## Sod1 (Superoxide dismutase [Cu-Zn]), Drosophila melanogaster

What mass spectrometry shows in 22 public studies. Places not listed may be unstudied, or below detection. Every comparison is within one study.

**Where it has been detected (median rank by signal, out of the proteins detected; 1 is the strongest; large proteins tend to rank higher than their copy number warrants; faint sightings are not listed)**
- head: rank 160 of 4600 (4 studies, 92 to 190)
- whole body: rank 120 of 2500 (4 studies, 71 to 130)
- preblastoderm embryo extract: rank 130 of 2500 (1 study)
- embryo: rank 110 of 1600 (1 study)
- testis: rank 240 of 5700 (1 study)
- S2 cells (Drosophila melanogaster with Cricket paralysis virus): rank 150 of 1400 (1 study)
- larva: rank 310 of 5100 (2 studies, 190 to 430)
- S2 cells: rank 170 of 1400 (1 study)
- midgut: rank 210 of 1400 (3 studies, 130 to 450)
- prepupa: rank 470 of 6900 (1 study)
- flight muscle: rank 380 of 2200 (1 study)
- male accessory gland: rank 340 of 1500 (1 study)
- S2R+ cells: rank 580 of 4200 (1 study)

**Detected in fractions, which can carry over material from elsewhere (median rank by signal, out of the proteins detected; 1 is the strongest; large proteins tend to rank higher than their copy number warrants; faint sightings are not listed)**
- brain, mitochondria: rank 90 of 2000 (1 study)
- L2-4 cells, cytoplasm: rank 150 of 3300 (1 study)
- L2-4 cells, membranes: rank 220 of 3900 (1 study)
- L2-4 cells, soluble nuclear extract: rank 340 of 3800 (1 study)
- L2-4 cells, chromatin: rank 370 of 3400 (1 study)

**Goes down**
- P. entomophila infection (6 h) vs uninfected, in dissected guts of adult male Drosophila melanogaster: 1.8x (n=5)
- P. entomophila infection (16 h) vs uninfected, in dissected guts of adult male Drosophila melanogaster: 1.6x (n=5)
- P. entomophila infection (16 h) vs uninfected, in dissected guts of adult female Drosophila melanogaster: 2.5x (n=5)